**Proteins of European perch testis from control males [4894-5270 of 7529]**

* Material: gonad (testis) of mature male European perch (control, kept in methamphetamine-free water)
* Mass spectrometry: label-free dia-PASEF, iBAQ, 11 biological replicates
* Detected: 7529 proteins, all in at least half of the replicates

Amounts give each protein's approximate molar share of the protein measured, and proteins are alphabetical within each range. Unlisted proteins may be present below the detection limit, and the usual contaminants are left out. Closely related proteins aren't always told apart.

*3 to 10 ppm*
id	protein_name
A0A484BYB7	Cyclin-like domain-containing protein
A0A484C089	PH domain-containing protein
A0A484C1A8	MAP7 domain-containing protein
A0A484C1I6	MI domain-containing protein
A0A484C3N5	DNA ligase
A0A484C3Z2	C1q domain-containing protein
A0A484C4P4	T-lymphoma invasion and metastasis-inducing protein 2
A0A484C557	PRKR-like endoplasmic reticulum kinase
A0A484C5L5	SH3 domain-containing protein
A0A484C8X2	C2H2-type domain-containing protein
A0A484C900	Delphilin
A0A484C9A1	Myelin transcription factor 1 domain-containing protein
A0A484CAF3	DNA polymerase II subunit 2
A0A484CAM2	Lysosomal-trafficking regulator
A0A484CBT5	HEAT repeat-containing protein 5B
A0A484CCI5	RING-type domain-containing protein
A0A484CDB7	Myosin tail domain-containing protein
A0A484CFY0	ArfGAP with SH3 domain, ankyrin repeat and PH domain 2b
A0A484CG18	Cation-transporting ATPase
A0A484CG56	Lymphoid-specific helicase
A0A484CGW4	Inhibitor of nuclear factor kappa-B kinase subunit alpha
A0A484CGX4	PH domain-containing protein
A0A484CHN1	IF rod domain-containing protein
A0A484CIF1	WD repeat-containing protein 91
A0A484CJA7	long-chain-fatty-acid--CoA ligase
A0A484CJC9	SEC7 domain-containing protein
A0A484CLI7	PR domain zinc finger protein 15
A0A484CME7	C2H2-type domain-containing protein
A0A484CN57	Glutamate receptor
A0A484CP52	Lamin
A0A484CPI4	BTB domain-containing protein
A0A484CQ24	Brevican
A0A484CQ64	JmjC domain-containing protein
A0A484CQD1	EF-hand domain-containing protein
A0A484CR83	Phosphodiesterase
A0A484CS58	Uncharacterized protein
A0A484CS91	Uncharacterized protein
A0A484CSM7	phosphoinositide 5-phosphatase
A0A484CT60	Katanin p60 ATPase-containing subunit A1
A0A484CTW4	Zinc finger, ZZ-type containing 3
A0A484CUE7	PAX-interacting protein 1
A0A484CUP0	non-specific serine/threonine protein kinase
A0A484CWA1	Ubiquitin carboxyl-terminal hydrolase
A0A484CXM3	PDZ domain-containing protein
A0A484CYB3	Beta-klotho
A0A484CZ20	Leucine-rich repeat-containing protein 40
A0A484CZB4	Fibronectin type III and SPRY domain-containing protein 1
A0A484CZD8	Protein unc-13 homolog A
A0A484CZP0	Groucho/TLE N-terminal Q-rich domain-containing protein
A0A484CZT5	SHC-transforming protein 2
A0A484D001	C2 domain-containing protein
A0A484D072	CKK domain-containing protein
A0A484D0K9	Coiled-coil domain-containing protein 17
A0A484D184	EXS domain-containing protein
A0A484D1Q8	Splicing factor 3B subunit 3
A0A484D2C4	TRUD domain-containing protein
A0A484D2C8	Protein phosphatase 1H
A0A484D2K3	C-myc promoter-binding protein
A0A484D4B0	SEC7 domain-containing protein
A0A484D4T0	Uncharacterized protein
A0A484D4U0	PDZ domain-containing protein
A0A484D5G5	SCA7 domain-containing protein
A0A484D5S6	TRAF3-interacting JNK-activating modulator-like
A0A484D5U4	Neural cell adhesion molecule L1-like protein
A0A484D622	DNA (cytosine-5-)-methyltransferase
A0A484D6X4	Bromodomain and PHD finger containing, 1
A0A484D869	Calsyntenin-3
A0A484D8H7	RNA helicase
A0A484D8Q7	Tenascin
A0A484D9B1	WD and tetratricopeptide repeats protein 1
A0A484D9I4	Threonylcarbamoyladenosine tRNA methylthiotransferase
A0A484D9Q8	PR domain zinc finger protein 1
A0A484DAA1	CUB domain-containing protein
A0A484DAH7	Piwi-like protein 2
A0A484DCR0	Glycine cleavage system P protein
A0A484DD59	Serpin domain-containing protein
A0A484DFS3	Inositol polyphosphate 1-phosphatase
A0A484DGS8	Protein furry homolog
A0A484DII0	C2H2-type domain-containing protein
A0A484DJB5	Ras-GEF domain-containing protein
A0A484DK85	TNF receptor-associated factor
A0A484DKM0	histone acetyltransferase
A0A484DLC3	P-type domain-containing protein
A0A484DMR7	NTR domain-containing protein
A0A484DN31	Bloodthirsty-related gene family, member 1
A0A484DNZ9	Genetic suppressor element-like domain-containing protein
A0A484DPH2	A-kinase anchor protein 13
A0A484DPM5	Ras-GAP domain-containing protein
A0A484DQB5	DUF4745 domain-containing protein
A0A484DRF4	C2H2-type domain-containing protein
A0A484DS30	FERM domain-containing protein
A0A6A5DMT6	Gamma-aminobutyric acid receptor subunit alpha-5
A0A6A5DN98	SAM domain-containing protein
A0A6A5DNG9	Mitochondrial fission regulator
A0A6A5DPB7	Procollagen C-endopeptidase enhancer 2b
A0A6A5DQD4	Pecanex-like protein
A0A6A5DSA7	Ras and Rab interactor 2
A0A6A5DSM0	Disheveled-associated activator of morphogenesis 1
A0A6A5DT93	Zinc finger protein 512
A0A6A5DTC5	Small monomeric GTPase
A0A6A5DUX5	Microtubule-associated protein 11
A0A6A5DVF3	Carboxylesterase type B domain-containing protein
A0A6A5DVG1	DH domain-containing protein
A0A6A5DZ19	PDZ domain-containing protein
A0A6A5DZB8	Bloodthirsty-related gene family, member 12
A0A6A5E1T8	Zinc-finger domain-containing protein
A0A6A5E211	Bms1-type G domain-containing protein
A0A6A5E2I0	DH domain-containing protein
A0A6A5E2N0	Fibronectin type-III domain-containing protein
A0A6A5E2P1	Oxysterol-binding protein
A0A6A5E3F9	Leucine zipper putative tumor suppressor 2 homolog
A0A6A5E3H8	CCAAT-binding factor domain-containing protein
A0A6A5E3M6	PDZ domain-containing protein
A0A6A5E5E1	BK channel
A0A6A5E632	Ras-GEF domain-containing protein
A0A6A5E6Z5	MIT domain-containing protein
A0A6A5E7T2	Methionine synthase
A0A6A5E8D9	SAM domain-containing protein
A0A6A5E8P2	[Histone H3]-dimethyl-L-lysine(36) demethylase
A0A6A5E8Y5	EF-hand domain-containing protein
A0A6A5E962	DNA 3'-5' helicase
A0A6A5E9T1	Kinesin-like protein
A0A6A5EA84	Mitoferrin-2
A0A6A5EAQ2	vesicle-fusing ATPase
A0A6A5EAU8	DDHD domain-containing protein
A0A6A5EB15	BTB domain-containing protein
A0A6A5EB93	Fork-head domain-containing protein
A0A6A5EBA4	Ribosomal protein S6 kinase
A0A6A5EBZ2	BZIP domain-containing protein
A0A6A5ECF0	Choline O-acetyltransferase
A0A6A5ECH9	Tricarboxylate transport protein, mitochondrial-like
A0A6A5ECY1	Family with sequence similarity 155 member A
A0A6A5EDF7	Calpain catalytic domain-containing protein
A0A6A5EE97	C2H2-type domain-containing protein
A0A6A5EFA8	BAR/IMD domain-containing adapter protein 2
A0A6A5EFF0	Microtubule-associated protein 1B
A0A6A5EFI8	Endonuclease/exonuclease/phosphatase family domain-containing protein 1
A0A6A5EFV6	WW domain-containing protein
A0A6A5EG20	3-hydroxy-3-methylglutaryl coenzyme A reductase
A0A6A5EGI6	Protein kinase domain-containing protein
A0A6A5EGQ2	FAM83 N-terminal domain-containing protein
A0A6A5EHP9	Small ribosomal subunit protein uS5m
A0A6A5EI65	non-specific serine/threonine protein kinase
A0A6A5EI84	Tektin
A0A6A5EIC6	K Homology domain-containing protein
A0A6A5EIC7	Ribosomal RNA-processing protein 12-like conserved domain-containing protein
A0A6A5EIJ8	Thrombospondin-like N-terminal domain-containing protein
A0A6A5EJ55	asparaginase
A0A6A5ELG3	Tyrosine-protein kinase receptor
A0A6A5ELU3	AXH domain-containing protein
A0A6A5EM48	DNA-(apurinic or apyrimidinic site) lyase
A0A6A5EN68	RING-type E3 ubiquitin transferase
A0A6A5EN94	TATA box binding protein associated factor (TAF) histone-like fold domain-containing protein
A0A6A5END9	S1 motif domain-containing protein
A0A6A5ENS5	Transmembrane protein 151A
A0A6A5EP67	Glutamate--cysteine ligase
A0A6A5EQD7	Zw10 kinetochore protein
A0A6A5ERF9	Rho-GAP domain-containing protein
A0A6A5ESD7	Centrosomal protein of 89 kDa
A0A6A5ET01	Ras-GEF domain-containing protein
A0A6A5ETD2	Formin-like protein 2
A0A6A5ETE6	Glutamate receptor
A0A6A5ETL2	SEC7 domain-containing protein
A0A6A5EUY3	Glial fibrillary acidic protein
A0A6A5EVE6	GEM-interacting protein
A0A6A5EWC7	non-specific serine/threonine protein kinase
A0A6A5EXC6	DnaJ homolog subfamily C member 10
A0A6A5EYD6	C2H2-type domain-containing protein
A0A6A5EZ18	Signal transducer and activator of transcription
A0A6A5EZ39	Nuclear condensin complex subunit 3 C-terminal domain-containing protein
A0A6A5EZ75	DNA-directed RNA polymerase III subunit RPC6
A0A6A5EZ78	PiggyBac transposable element-derived protein domain-containing protein
A0A6A5EZB1	Geranylgeranyl transferase type-2 subunit alpha
A0A6A5EZW6	DRBM domain-containing protein
A0A6A5F010	Prealbumin-like fold domain-containing protein
A0A6A5F1S0	C2H2-type domain-containing protein
A0A6A5F1V9	Glutamate receptor
A0A6A5F276	LisH domain-containing protein ARMC9
A0A6A5F2M4	Discs, large (Drosophila) homolog-associated protein 3
A0A6A5F354	Synaptic vesicle glycoprotein 2A
A0A6A5F366	Tensin-3-like
A0A6A5F3B6	Nonsense-mediated mRNA decay factor SMG9
A0A6A5F3I6	PLAC domain-containing protein
A0A6A5F4F8	Adenosine deaminase RNA specific B1b
A0A6A5F5S0	Peptidase S1 domain-containing protein
A0A6A5F681	peptidylprolyl isomerase
A0A6A5F6B5	KIND domain-containing protein
A0A6A5F6Y8	SLAIN motif family member 2
A0A6A5F7Q9	Sema domain-containing protein
A0A6A5F8D0	Exonuclease domain-containing protein
A0A6A5F942	UDENN domain-containing protein
A0A6A5F9V6	TBC1 domain family member 23
A0A6A5FA52	Retinoblastoma-like protein 2
A0A6A5FAI3	C2 domain-containing protein
A0A6A5FAI9	PNPLA domain-containing protein
A0A6A5FAN6	RING-type E3 ubiquitin transferase
A0A6A5FB96	Zinc finger RNA-binding protein
A0A6A5FBK2	ubiquitinyl hydrolase 1
A0A6A5FBL3	Protein kinase domain-containing protein
A0A6A5FC28	Protein FAM222A
A0A6A5FC74	E3 ubiquitin-protein ligase
A0A6A5FC80	Scaffold attachment factor B2
A0A6A5FCJ3	Transglutaminase-like domain-containing protein
A0A6A5FE17	Inositol hexakisphosphate and diphosphoinositol-pentakisphosphate kinase
A0A6A5FEH8	Myosin motor domain-containing protein
A0A6A5FEL6	Long-chain-fatty-acid--CoA ligase ACSBG1
A0A6A5FF38	Plakophilin-1
A0A6A5FF51	TATA element modulatory factor 1 TATA binding domain-containing protein
A0A6A5FHI5	Uncharacterized protein
A0A6A5FHN7	Uncharacterized protein
A0A6A5FHW2	c-SKI SMAD4-binding domain-containing protein
A0A6A5FIC2	Uncharacterized protein
A0A6A5FJL9	BTB domain-containing protein
A0A6A5FK77	Protein GOLM2
A0A6A5FKI8	U3 small nucleolar RNA-associated protein 15 homolog
A0A6A5FKN8	Rab-GAP TBC domain-containing protein
A0A6A5FLK3	tRNA (guanine(26)-N(2))-dimethyltransferase
A0A6A5FLM4	Synapsin IIb
A0A6A5FLZ2	Leucine-, glutamate- and lysine-rich protein 1
A0A6A5FLZ7	AP-1 complex subunit gamma
A0A6A5FLZ8	B box-type domain-containing protein
A0A6A5FMS5	Potassium voltage-gated channel subfamily KQT member 1
A0A6A5FN28	Kinesin motor domain-containing protein
A0A6A5FN93	P/Homo B domain-containing protein
A0A6A5FNG4	Serine/threonine-protein phosphatase
A0A6A5FNI4	General transcription and DNA repair factor IIH helicase/translocase subunit XPB
A0A6A5FNR9	Ig-like domain-containing protein
A0A6A5FP45	Uncharacterized protein
A0A6A5FP64	Prostacyclin synthase
A0A6A5FQY8	alpha-1,6-mannosyl-glycoprotein 6-beta-N-acetylglucosaminyltransferase
A0A6A5FR18	FCP1 homology domain-containing protein
A0A6A5FS21	General vesicular transport factor p115
EPR50_G00010670	B30.2/SPRY domain-containing protein
EPR50_G00010700	NUC153 domain-containing protein
EPR50_G00012730	RRM domain-containing protein
EPR50_G00013470	Methyltransferase domain-containing protein
EPR50_G00014370	UDENN domain-containing protein
EPR50_G00019420	Uncharacterized protein
EPR50_G00024720	Receptor ligand binding region domain-containing protein
EPR50_G00027370	Protein NPAT C-terminal domain-containing protein
EPR50_G00029420	GHMP kinase N-terminal domain-containing protein
EPR50_G00030380	C3H1-type domain-containing protein
EPR50_G00033140	Uncharacterized protein
EPR50_G00037840	FAM83 N-terminal domain-containing protein
EPR50_G00039050	Bassoon presynaptic cytomatrix protein
EPR50_G00044300	ribonuclease H
EPR50_G00048280	SH3 domain-containing protein
EPR50_G00057100	G protein-coupled receptor kinase
EPR50_G00060450	ubiquitinyl hydrolase 1
EPR50_G00066930	LIM domain-containing protein 1
EPR50_G00072550	Cyclin-T1
EPR50_G00074150	Uncharacterized protein
EPR50_G00074350	5-aminolevulinate synthase
EPR50_G00074640	Transmembrane and coiled-coil domains protein 1
EPR50_G00080970	BZIP domain-containing protein
EPR50_G00087590	Phospholipid-transporting ATPase
EPR50_G00088080	Protein phosphatase 1 regulatory subunit
EPR50_G00090110	Uncharacterized protein
EPR50_G00090430	DH domain-containing protein
EPR50_G00091860	Cadherin domain-containing protein
EPR50_G00092420	Non-muscle caldesmon-like
EPR50_G00095140	SUN domain-containing protein
EPR50_G00096210	BTB domain-containing protein
EPR50_G00097990	Torsin-1A-interacting protein 1/2 AAA+ activator domain-containing protein
EPR50_G00115000	Rho-GAP domain-containing protein
EPR50_G00117800	NADH-ubiquinone oxidoreductase 75 kDa subunit, mitochondrial
EPR50_G00120340	Band 4.1-like protein 5
EPR50_G00120820	Protein FAM171B
EPR50_G00130970	DNA helicase
EPR50_G00138290	Calx-beta domain-containing protein
EPR50_G00141700	Rho-GAP domain-containing protein
EPR50_G00142960	SAM domain-containing protein
EPR50_G00160740	HP domain-containing protein
EPR50_G00164680	IF rod domain-containing protein
EPR50_G00164730	IF rod domain-containing protein
EPR50_G00175040	Centrosomal protein 68
EPR50_G00190260	DUF4685 domain-containing protein
EPR50_G00190970	Nuclear receptor coactivator 1
EPR50_G00193460	C2H2-type domain-containing protein
EPR50_G00194610	Collagen IV NC1 domain-containing protein
EPR50_G00195720	Uncharacterized protein
EPR50_G00196830	Arf-GAP with Rho-GAP domain, ANK repeat and PH domain-containing protein 2
EPR50_G00196900	PAS domain-containing protein
EPR50_G00197600	RRM domain-containing protein
EPR50_G00199400	KIAA0232
EPR50_G00199590	snRNA-activating protein complex subunit 2
EPR50_G00199740	Phosphatidylinositol-3,5-bisphosphate 3-phosphatase
EPR50_G00200940	Uncharacterized protein
EPR50_G00202250	SH3 domain-containing protein
EPR50_G00208680	ALMS motif domain-containing protein
EPR50_G00226000	Kinesin-like protein
EPR50_G00236830	NID domain-containing protein
EPR50_G00238330	DNA-binding protein SATB
PFLUV_G00000070	Uncharacterized protein
PFLUV_G00006090	Anaphylatoxin-like domain-containing protein
PFLUV_G00007260	Acyl-coenzyme A oxidase
PFLUV_G00007660	TBC1 domain family member 24
PFLUV_G00008260	PH domain-containing protein
PFLUV_G00010390	Lipoxygenase domain-containing protein
PFLUV_G00012330	E3 ubiquitin-protein ligase RBBP6
PFLUV_G00012390	PDZ domain-containing protein
PFLUV_G00013150	Unc-93 homolog B1, TLR signaling regulator
PFLUV_G00013720	Platelet-derived growth factor (PDGF) family profile domain-containing protein
PFLUV_G00014210	Palmitoyltransferase
PFLUV_G00015370	Uncharacterized protein
PFLUV_G00015570	Collagen IV NC1 domain-containing protein
PFLUV_G00027480	G-protein coupled receptors family 2 profile 2 domain-containing protein
PFLUV_G00031560	Methyltransferase like 15
PFLUV_G00033890	Centromere protein F
PFLUV_G00034070	ELYS-like domain-containing protein
PFLUV_G00034250	Uncharacterized protein
PFLUV_G00036180	C1q domain-containing protein
PFLUV_G00041440	Transforming acidic coiled-coil-containing protein C-terminal domain-containing protein
PFLUV_G00050570	Protein kinase domain-containing protein
PFLUV_G00054260	Membrane-associated guanylate kinase, WW and PDZ domain-containing protein 3
PFLUV_G00056210	Nuclear receptor coactivator
PFLUV_G00063800	FYVE, RhoGEF and PH domain-containing protein 1
PFLUV_G00064500	Uncharacterized protein
PFLUV_G00065820	Tenascin
PFLUV_G00066880	Cytospin-A
PFLUV_G00069690	Aminopeptidase
PFLUV_G00082340	PDZ domain-containing protein
PFLUV_G00092990	NACHT-associated domain-containing protein
PFLUV_G00093410	Uncharacterized protein
PFLUV_G00096910	Protein piccolo-like
PFLUV_G00101170	Protein kinase domain-containing protein
PFLUV_G00101840	Poly [ADP-ribose] polymerase
PFLUV_G00102770	CCHC-type domain-containing protein
PFLUV_G00103770	Polypeptide N-acetylgalactosaminyltransferase
PFLUV_G00105150	Paralemmin-1
PFLUV_G00105160	Microtubule-associated protein 1S
PFLUV_G00106220	non-specific serine/threonine protein kinase
PFLUV_G00107050	HECT domain-containing protein
PFLUV_G00122870	Cadherin domain-containing protein
PFLUV_G00124430	Centromere protein F-like
PFLUV_G00129050	Solute carrier organic anion transporter family member
PFLUV_G00129970	Protein FAM110B
PFLUV_G00133500	SAB domain-containing protein
PFLUV_G00137260	Cyclic nucleotide-binding domain-containing protein
PFLUV_G00137800	Integrin alpha-2 domain-containing protein
PFLUV_G00143790	Desmin
PFLUV_G00149520	DNA-binding protein SATB
PFLUV_G00152810	RNA polymerase II subunit A C-terminal domain phosphatase
PFLUV_G00161750	Uncharacterized protein
PFLUV_G00165580	non-specific protein-tyrosine kinase
PFLUV_G00166660	DNA-directed DNA polymerase family A palm domain-containing protein
PFLUV_G00167640	TRIM8/14/16/25/29/45/65 coiled-coil region domain-containing protein
PFLUV_G00170120	Bromodomain adjacent to zinc finger domain protein 1A
PFLUV_G00170800	OAR domain-containing protein
PFLUV_G00178390	Ig-like domain-containing protein
PFLUV_G00182310	Uncharacterized protein
PFLUV_G00184270	Protein CASC3
PFLUV_G00191940	Probable ATP-dependent RNA helicase DDX52
PFLUV_G00209020	Ig-like domain-containing protein
PFLUV_G00210150	Kinesin motor domain-containing protein
PFLUV_G00210990	Bromo domain-containing protein
PFLUV_G00216370	Centromere protein J C-terminal domain-containing protein
PFLUV_G00218800	Uncharacterized protein
PFLUV_G00222610	Ca2+-activated K+ channel Slowpoke-like C-terminal domain-containing protein
PFLUV_G00223490	RRM domain-containing protein
PFLUV_G00234840	FHA domain-containing protein
PFLUV_G00235970	Bridge-like lipid transfer protein family member 1 C-terminal domain-containing protein
PFLUV_G00236390	Rho-associated protein kinase
PFLUV_G00238010	Uncharacterized protein
PFLUV_G00238150	C2H2-type domain-containing protein
PFLUV_G00240340	Oxysterol-binding protein
PFLUV_G00240670	RUN domain-containing protein
PFLUV_G00245330	Uncharacterized protein
PFLUV_G00245910	NADPH oxidase organizer 1b
PFLUV_G00245990	Uncharacterized protein
PFLUV_G00248030	PHD-type domain-containing protein
PFLUV_G00262320	DNA/RNA-binding protein Kin17 WH-like domain-containing protein
PFLUV_G00265840	Mitochondrial tRNA-specific 2-thiouridylase 1
PFLUV_G00267980	Uncharacterized protein
PFLUV_G00269270	ATPase AAA-type core domain-containing protein
PFLUV_G00276500	VPS9 domain-containing protein
PFLUV_G00276720	EGF-like domain-containing protein